**Major facilitator superfamily protein (At4g34950) in Arabidopsis thaliana**

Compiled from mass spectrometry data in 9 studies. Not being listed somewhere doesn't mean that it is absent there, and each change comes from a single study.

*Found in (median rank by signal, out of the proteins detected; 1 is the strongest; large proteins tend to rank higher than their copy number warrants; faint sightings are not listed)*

  rosette  rank 1300 of 4600 (2 studies, 1100 to 1500)
  shoot  rank 2800 of 4700 (2 studies, 1800 to 3800)

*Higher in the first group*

  leaves of 28-day-old Arabidopsis thaliana plants; pNHP1 line vs wild type: 1.7-fold (n=3)
  leaves of 28-day-old Arabidopsis thaliana plants; pNHP2 line vs wild type: 1.6-fold (n=3)
  seedlings of Arabidopsis thaliana Col-0; 150 mM NaCl for 2 days vs untreated, in Col-0: quantified only in Col-0 salt (n=3)
  Arabidopsis thaliana plants; nitrogen starvation vs control with nitrogen, in atg5 knockout: quantified only in atg5 N starvation (n=4)
  Arabidopsis thaliana plants; nitrogen starvation vs control with nitrogen, in atg7 knockout: 4.4-fold (n=4)
  Arabidopsis thaliana plants; nitrogen starvation vs control with nitrogen, in atg8 nine-gene mutant: 5.6-fold (n=4)

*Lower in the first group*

  15-day-old Arabidopsis thaliana Col-0 seedlings grown on MS agar with 1% sucrose; cycloheximide (24 h) vs no cycloheximide (24 h), wild type: 1.9-fold (n=5)

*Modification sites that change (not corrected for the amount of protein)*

  K269 ubiquitination (K-ε-GG) (AT4G34950): 10-day-old Arabidopsis thaliana seedlings; dexamethasone (10 µM, 6 h, VND7 induction) vs mock, in VND7-VP16-GR line: 5.7-fold higher (n=4)
  K65 ubiquitination (K-ε-GG) (AT4G34950): 10-day-old Arabidopsis thaliana seedlings; dexamethasone (10 µM, 6 h, VND7 induction) vs mock, in VND7-VP16-GR line: 4.1-fold higher (n=4)